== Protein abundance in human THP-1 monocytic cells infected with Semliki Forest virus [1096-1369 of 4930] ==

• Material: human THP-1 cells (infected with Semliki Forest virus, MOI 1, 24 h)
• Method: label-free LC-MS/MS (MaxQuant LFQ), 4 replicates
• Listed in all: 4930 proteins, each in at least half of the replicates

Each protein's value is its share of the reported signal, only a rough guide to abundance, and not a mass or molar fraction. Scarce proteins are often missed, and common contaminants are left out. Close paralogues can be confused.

Transcription elongation factor A protein 1 (TCEA1): 140 ppm; E3 ubiquitin-protein ligase UHRF1 (UHRF1): 140 ppm; Cytochrome c (CYCS): 140 ppm; Symplekin (SYMPK): 140 ppm; COP9 signalosome complex subunit 2 (COPS2): 140 ppm; Small nuclear ribonucleoprotein F (SNRPF): 140 ppm; ATP-binding cassette sub-family F member 1 (ABCF1): 140 ppm; SUMO-activating enzyme subunit 1 (SAE1): 140 ppm; Treacle protein (TCOF1): 140 ppm; Nuclear pore complex protein Nup107 (NUP107): 140 ppm; Ribosome production factor 2 homolog (RPF2): 140 ppm; Adenylosuccinate synthetase isozyme 2 (ADSS2): 140 ppm; HEAT repeat-containing protein 1 (HEATR1): 140 ppm; Transmembrane emp24 domain-containing protein 9 (TMED9): 140 ppm; Protein canopy homolog 2 (CNPY2): 140 ppm; Cathepsin D (CTSD): 140 ppm; GTP-binding protein 4 (GTPBP4): 130 ppm; Protein transport protein Sec61 subunit beta (SEC61B): 130 ppm.
AP-2 complex subunit mu (AP2M1): 130 ppm; ER membrane protein complex subunit 1 (EMC1): 130 ppm; Sorcin (SRI): 130 ppm; ATP synthase F(0) complex subunit e, mitochondrial (ATP5ME): 130 ppm; Succinate--CoA ligase [ADP-forming] subunit beta, mitochondrial (SUCLA2): 130 ppm; Intermembrane lipid transfer protein VPS13C (VPS13C): 130 ppm; Proto-oncogene vav (VAV1): 130 ppm; Glycerol-3-phosphate phosphatase (PGP): 130 ppm; Tropomodulin-3 (TMOD3): 130 ppm; Replication factor C subunit 4 (RFC4): 130 ppm; Methionine aminopeptidase 1 (METAP1): 130 ppm; RNA-binding protein 8A (RBM8A): 130 ppm; Isovaleryl-CoA dehydrogenase, mitochondrial (IVD): 130 ppm; RNA-binding protein 15 (RBM15): 130 ppm; Transcription elongation factor SPT6 (SUPT6H): 130 ppm; Reticulon-4 (RTN4): 130 ppm; Nuclear pore complex protein Nup214 (NUP214): 130 ppm; DNA polymerase delta catalytic subunit (POLD1): 130 ppm.
DNA mismatch repair protein Msh2 (MSH2): 130 ppm; WD repeat-containing protein 43 (WDR43): 130 ppm; Dedicator of cytokinesis protein 2 (DOCK2): 130 ppm; PC4 and SFRS1-interacting protein (PSIP1): 130 ppm; Tubulin beta-4A chain (TUBB4A): 130 ppm; Ubiquitin-like FUBI-ribosomal protein eS30 fusion protein (FAU): 130 ppm; U1 small nuclear ribonucleoprotein A (SNRPA): 130 ppm; Glycogen phosphorylase, brain form (PYGB): 130 ppm; Brefeldin A-inhibited guanine nucleotide-exchange protein 1 (ARFGEF1): 130 ppm; SRSF protein kinase 1 (SRPK1): 130 ppm; ATP-dependent RNA helicase DDX42 (DDX42): 130 ppm; Sorting and assembly machinery component 50 homolog (SAMM50): 130 ppm; Protein RRP5 homolog (PDCD11): 130 ppm; Importin subunit alpha-3 (KPNA4): 130 ppm; BH3-interacting domain death agonist (BID): 130 ppm; Elongin-C (ELOC): 130 ppm; Saccharopine dehydrogenase-like oxidoreductase (SCCPDH): 130 ppm; Ubiquitin carboxyl-terminal hydrolase isozyme L3 (UCHL3): 130 ppm.
Mitochondrial import receptor subunit TOM20 homolog (TOMM20): 130 ppm; Inosine-5'-monophosphate dehydrogenase 1 (IMPDH1): 130 ppm; SWI/SNF-related matrix-associated actin-dependent regulator of chromatin subfamily D member 2 (SMARCD2): 130 ppm; Protein transport protein Sec16A (SEC16A): 130 ppm; Ubiquilin-1 (UBQLN1): 130 ppm; Programmed cell death protein 5 (PDCD5): 130 ppm; Zinc finger RNA-binding protein (ZFR): 130 ppm; m7GpppX diphosphatase (DCPS): 130 ppm; Cysteine and glycine-rich protein 1 (CSRP1): 130 ppm; Cyclin-dependent kinase 6 (CDK6): 130 ppm; Ribonuclease H2 subunit A (RNASEH2A): 130 ppm; Exosome complex exonuclease RRP44 (DIS3): 130 ppm; Clathrin interactor 1 (CLINT1): 130 ppm; MORC family CW-type zinc finger protein 3 (MORC3): 130 ppm; Acetyl-CoA carboxylase 1 (ACACA): 130 ppm; Importin-4 (IPO4): 130 ppm; E3 UFM1-protein ligase 1 (UFL1): 130 ppm; EH domain-containing protein 4 (EHD4): 120 ppm.
PEST proteolytic signal-containing nuclear protein (PCNP): 120 ppm; E3 ubiquitin-protein ligase TRIM33 (TRIM33): 120 ppm; Cartilage-associated protein (CRTAP): 120 ppm; Membrane-associated progesterone receptor component 2 (PGRMC2): 120 ppm; ATPase inhibitor, mitochondrial (ATP5IF1): 120 ppm; Tyrosine-protein kinase BAZ1B (BAZ1B): 120 ppm; Ataxin-10 (ATXN10): 120 ppm; Rho guanine nucleotide exchange factor 6 (ARHGEF6): 120 ppm; Omega-amidase NIT2 (NIT2): 120 ppm; Pescadillo homolog (PES1): 120 ppm; Integrin beta-1 (ITGB1): 120 ppm; Dipeptidyl peptidase 2 (DPP7): 120 ppm; Golgi phosphoprotein 3 (GOLPH3): 120 ppm; Cullin-4A (CUL4A): 120 ppm; Transcription factor A, mitochondrial (TFAM): 120 ppm; Pleiotropic regulator 1 (PLRG1): 120 ppm; Inositol 1,4,5-trisphosphate-gated calcium channel ITPR1 (ITPR1): 120 ppm; Adapter SH3BGRL (SH3BGRL): 120 ppm.
Asparagine synthetase [glutamine-hydrolyzing] (ASNS): 120 ppm; DnaJ homolog subfamily B member 1 (DNAJB1): 120 ppm; N-alpha-acetyltransferase 50 (NAA50): 120 ppm; Endoribonuclease LACTB2 (LACTB2): 120 ppm; Peptidyl-prolyl cis-trans isomerase FKBP5 (FKBP5): 120 ppm; Protein kinase C beta type (PRKCB): 120 ppm; Reticulocalbin-1 (RCN1): 120 ppm; Polypyrimidine tract-binding protein 3 (PTBP3): 120 ppm; Developmentally-regulated GTP-binding protein 1 (DRG1): 120 ppm; tRNA methyltransferase 10 homolog C (TRMT10C): 120 ppm; Protein SEC13 homolog (SEC13): 120 ppm; UV excision repair protein RAD23 homolog A (RAD23A): 120 ppm; COP9 signalosome complex subunit 1 (GPS1): 120 ppm; Choline-phosphate cytidylyltransferase A (PCYT1A): 120 ppm; 2'-5'-oligoadenylate synthase 2 (OAS2): 120 ppm; RNA-binding protein 4 (RBM4): 120 ppm; Proteasome subunit beta type-7 (PSMB7): 120 ppm; Melanoma-associated antigen B2 (MAGEB2): 120 ppm.
CapZ-interacting protein (RCSD1): 120 ppm; Sorbitol dehydrogenase (SORD): 120 ppm; Ribosome-binding protein 1 (RRBP1): 120 ppm; Cysteine and histidine-rich domain-containing protein 1 (CHORDC1): 120 ppm; Dihydrolipoyllysine-residue acetyltransferase component of pyruvate dehydrogenase complex, mitochondrial (DLAT): 120 ppm; Cleavage stimulation factor subunit 2 (CSTF2): 120 ppm; Nucleolysin TIAR (TIAL1): 120 ppm; Acyl-protein thioesterase 1 (LYPLA1): 120 ppm; Cytoplasmic dynein 1 light intermediate chain 1 (DYNC1LI1): 120 ppm; NEDD8-conjugating enzyme Ubc12 (UBE2M): 120 ppm; UDP-N-acetylglucosamine--peptide N-acetylglucosaminyltransferase 110 kDa subunit (OGT): 120 ppm; Nicotinate phosphoribosyltransferase (NAPRT): 120 ppm; Malignant T-cell-amplified sequence 1 (MCTS1): 120 ppm; ATP-dependent Clp protease proteolytic subunit, mitochondrial (CLPP): 120 ppm; Ribosome biogenesis regulatory protein homolog (RRS1): 120 ppm; Proteasome subunit beta type-5 (PSMB5): 120 ppm; Cysteine--tRNA ligase, cytoplasmic (CARS1): 120 ppm; Adenylate kinase isoenzyme 1 (AK1): 120 ppm.
Thymidine phosphorylase (TYMP): 120 ppm; SAP domain-containing ribonucleoprotein (SARNP): 120 ppm; MICOS complex subunit MIC19 (CHCHD3): 120 ppm; Sorting nexin-5 (SNX5): 110 ppm; Eukaryotic translation initiation factor 4H (EIF4H): 110 ppm; Histone deacetylase complex subunit SAP18 (SAP18): 110 ppm; Protein PML (PML): 110 ppm; COP9 signalosome complex subunit 4 (COPS4): 110 ppm; Interferon-induced 35 kDa protein (IFI35): 110 ppm; Tyrosine-protein kinase CSK (CSK): 110 ppm; Cytosolic acyl coenzyme A thioester hydrolase (ACOT7): 110 ppm; Nuclear autoantigen Sp-100 (SP100): 110 ppm; Clathrin light chain B (CLTB): 110 ppm; NADH dehydrogenase [ubiquinone] flavoprotein 1, mitochondrial (NDUFV1): 110 ppm; 14 kDa phosphohistidine phosphatase (PHPT1): 110 ppm; Mitochondrial dicarboxylate carrier (SLC25A10): 110 ppm; Cytokine-like nuclear factor N-PAC (GLYR1): 110 ppm; THO complex subunit 3 (THOC3): 110 ppm.
N-myc-interactor (NMI): 110 ppm; UBX domain-containing protein 1 (UBXN1): 110 ppm; CLIP-associating protein 2 (CLASP2): 110 ppm; Myocyte-specific enhancer factor 2D (MEF2D): 110 ppm; Alanine--tRNA ligase, mitochondrial (AARS2): 110 ppm; Phosphoenolpyruvate carboxykinase [GTP], mitochondrial (PCK2): 110 ppm; Cytochrome c oxidase subunit 7A2, mitochondrial (COX7A2): 110 ppm; Nck-associated protein 1-like (NCKAP1L): 110 ppm; Tubulin gamma-1 chain (TUBG1/TUBG2): 110 ppm; Nuclear cap-binding protein subunit 1 (NCBP1): 110 ppm; Putative protein-lysine deacylase ABHD14B (ABHD14B): 110 ppm; Exocyst complex component 3 (EXOC3): 110 ppm; Signal recognition particle subunit SRP54 (SRP54): 110 ppm; Luc7-like protein 3 (LUC7L3): 110 ppm; Deoxycytidine kinase (DCK): 110 ppm; Nucleoporin p54 (NUP54): 110 ppm; Lysine-specific demethylase 3B (KDM3B): 110 ppm; Casein kinase II subunit beta (CSNK2B): 110 ppm.
Dolichol-phosphate mannosyltransferase subunit 1 (DPM1): 110 ppm; Sequestosome-1 (SQSTM1): 110 ppm; Aminopeptidase N (ANPEP): 110 ppm; Glycylpeptide N-tetradecanoyltransferase 1 (NMT1): 110 ppm; Pre-mRNA-splicing factor SYF1 (XAB2): 110 ppm; Protein Niban 1 (NIBAN1): 110 ppm; Protein dpy-30 homolog (DPY30): 110 ppm; Replication protein A 32 kDa subunit (RPA2): 110 ppm; Procollagen-lysine,2-oxoglutarate 5-dioxygenase 1 (PLOD1): 110 ppm; Serine/threonine-protein kinase VRK1 (VRK1): 110 ppm; TIR domain-containing adapter molecule 2 (TICAM2/TMED7): 110 ppm; BOS complex subunit NCLN (NCLN): 110 ppm; Proteasome subunit beta type-10 (PSMB10): 110 ppm; 3-ketoacyl-CoA thiolase, mitochondrial (ACAA2): 110 ppm; Proteasome adapter and scaffold protein ECM29 (ECPAS): 110 ppm; RUN and FYVE domain-containing protein 1 (RUFY1): 110 ppm; Ras-related protein Rab-27A (RAB27A): 110 ppm; Diphosphoinositol polyphosphate phosphohydrolase NUDT4B (NUDT4B/NUDT4/NUDT11/…): 110 ppm.
Tubulin-specific chaperone E (TBCE): 110 ppm; Eukaryotic translation initiation factor 1 (EIF1/EIF1B): 110 ppm; GTPase-activating protein and VPS9 domain-containing protein 1 (GAPVD1): 110 ppm; Transcriptional repressor CTCF (CTCF): 110 ppm; U1 small nuclear ribonucleoprotein C (SNRPC): 110 ppm; Nuclear pore complex protein Nup160 (NUP160): 110 ppm; Myoferlin (MYOF): 110 ppm; Calpastatin (CAST): 110 ppm; Thimet oligopeptidase (THOP1): 100 ppm; Kynureninase (KYNU): 100 ppm; Serine/arginine-rich splicing factor 5 (SRSF5): 100 ppm; Zinc phosphodiesterase ELAC protein 2 (ELAC2): 100 ppm; DNA-directed RNA polymerase II subunit RPB2 (POLR2B): 100 ppm; Glycerol kinase (GK/GK3): 100 ppm; NADH dehydrogenase [ubiquinone] 1 beta subcomplex subunit 10 (NDUFB10): 100 ppm; C-terminal-binding protein 1 (CTBP1): 100 ppm; Replication factor C subunit 3 (RFC3): 100 ppm; NADPH--cytochrome P450 reductase (POR): 100 ppm.
Non-secretory ribonuclease (RNASE2): 100 ppm; PH-interacting protein (PHIP): 100 ppm; Kinesin light chain 1 (KLC1): 100 ppm; Gamma-parvin (PARVG): 100 ppm; Ribosome quality control complex subunit NEMF (NEMF): 100 ppm; ATP synthase subunit epsilon-like protein, mitochondrial (ATP5F1EP2/ATP5F1E): 100 ppm; F-box-like/WD repeat-containing protein TBL1XR1 (TBL1XR1): 100 ppm; Ragulator complex protein LAMTOR1 (LAMTOR1): 100 ppm; Dynactin subunit 1 (DCTN1): 100 ppm; Serine/threonine-protein phosphatase 6 catalytic subunit (PPP6C): 100 ppm; ATP-dependent clpX-like chaperone, mitochondrial (CLPX): 100 ppm; Dual specificity mitogen-activated protein kinase kinase 2 (MAP2K2): 100 ppm; Dynactin subunit 2 (DCTN2): 100 ppm; Actin-like protein 6A (ACTL6A): 100 ppm; Dolichyl-diphosphooligosaccharide--protein glycosyltransferase subunit STT3A (STT3A): 100 ppm; Unconventional myosin-Ic (MYO1C): 100 ppm; Dynamin-like GTPase OPA1, mitochondrial (OPA1): 100 ppm; Methylcrotonoyl-CoA carboxylase beta chain, mitochondrial (MCCC2): 100 ppm.
BAG family molecular chaperone regulator 2 (BAG2): 100 ppm; Peptidyl-prolyl cis-trans isomerase FKBP2 (FKBP2): 100 ppm; Nuclear pore glycoprotein p62 (NUP62): 100 ppm; Nucleoporin SEH1 (SEH1L): 100 ppm; Kinesin-like protein KIF2C (KIF2C): 100 ppm; Protein NipSnap homolog 3A (NIPSNAP3A): 100 ppm; U2 snRNP-associated SURP motif-containing protein (U2SURP): 100 ppm; DnaJ homolog subfamily A member 3, mitochondrial (DNAJA3): 100 ppm; Tetranectin (CLEC3B): 100 ppm; E3 ubiquitin-protein ligase BRE1B (RNF40): 100 ppm; Alpha-centractin (ACTR1A): 100 ppm; Prenylcysteine oxidase 1 (PCYOX1): 100 ppm; Cleavage and polyadenylation specificity factor subunit 2 (CPSF2): 100 ppm; Elongation factor Ts, mitochondrial (TSFM): 100 ppm; Estradiol 17-beta-dehydrogenase 11 (HSD17B11): 100 ppm; H/ACA ribonucleoprotein complex subunit 1 (GAR1): 99 ppm; Tyrosine-protein phosphatase non-receptor type 7 (PTPN7): 99 ppm; Protein unc-45 homolog A (UNC45A): 99 ppm.
Protein CDV3 homolog (CDV3): 99 ppm; V-type proton ATPase subunit C 1 (ATP6V1C1): 99 ppm; Bleomycin hydrolase (BLMH): 99 ppm; Rho GTPase-activating protein 17 (ARHGAP17): 99 ppm; Monofunctional C1-tetrahydrofolate synthase, mitochondrial (MTHFD1L): 99 ppm; THO complex subunit 2 (THOC2): 99 ppm; V-type proton ATPase subunit H (ATP6V1H): 99 ppm; Serine/threonine-protein phosphatase 2A 56 kDa regulatory subunit delta isoform (PPP2R5D): 99 ppm; Interferon-induced protein with tetratricopeptide repeats 3 (IFIT3): 98 ppm; Protein TFG (TFG): 98 ppm; Cation-dependent mannose-6-phosphate receptor (M6PR): 98 ppm; Protein kinase C and casein kinase substrate in neurons protein 2 (PACSIN2): 98 ppm; Early endosome antigen 1 (EEA1): 98 ppm; G-rich sequence factor 1 (GRSF1): 98 ppm; Serine/threonine-protein kinase N1 (PKN1): 98 ppm; Histone deacetylase 1 (HDAC1): 97 ppm; Phosphatidylinositol transfer protein beta isoform (PITPNB): 97 ppm; Crk-like protein (CRKL): 97 ppm.
Porphobilinogen deaminase (HMBS): 97 ppm; Rap1 GTPase-GDP dissociation stimulator 1 (RAP1GDS1): 97 ppm; Lysosome-associated membrane glycoprotein 2 (LAMP2): 97 ppm; Insulin-degrading enzyme (IDE): 97 ppm; AP-1 complex subunit beta-1 (AP1B1): 96 ppm; Cytochrome c oxidase subunit NDUFA4 (NDUFA4): 96 ppm; Polyadenylate-binding protein 2 (PABPN1/BCL2L2): 96 ppm; Coatomer subunit zeta-1 (COPZ1): 96 ppm; Large ribosomal subunit protein mL37 (MRPL37): 96 ppm; Ubiquitin carboxyl-terminal hydrolase 15 (USP15): 96 ppm; SAFB-like transcription modulator (SLTM): 96 ppm; TIP41-like protein (TIPRL): 96 ppm; Copine-3 (CPNE3): 96 ppm; Protein ELYS (AHCTF1): 96 ppm; Translation initiation factor eIF2B subunit alpha (EIF2B1): 96 ppm; Antiviral innate immune response effector IFIT1 (IFIT1): 95 ppm; Microtubule-actin cross-linking factor 1, isoforms 1/2/3/4/5 (MACF1): 95 ppm; Nucleolar complex protein 2 homolog (NOC2L): 95 ppm.
WD40 repeat-containing protein SMU1 (SMU1): 95 ppm; V-type proton ATPase subunit G 1 (ATP6V1G1): 95 ppm; Tyrosine-protein phosphatase non-receptor type 1 (PTPN1): 95 ppm; Glutathione S-transferase Mu 3 (GSTM3): 95 ppm.